alr2 (Alanine racemase), Clostridioides difficile

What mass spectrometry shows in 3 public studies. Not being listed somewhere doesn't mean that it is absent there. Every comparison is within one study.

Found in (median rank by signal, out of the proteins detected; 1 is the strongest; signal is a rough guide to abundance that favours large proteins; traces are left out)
- cultured cells	no. 360 of 1600 (3 studies, 210 to 370)
- cultured cells (Clostridioides difficile with Agathobacter rectalis)	no. 530 of 1700 (1 study)

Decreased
- co-culture with Agathobacter rectalis vs mono-culture [Clostridioides difficile 630 grown anaerobically in mGAM medium]: 1.7-fold (n=4)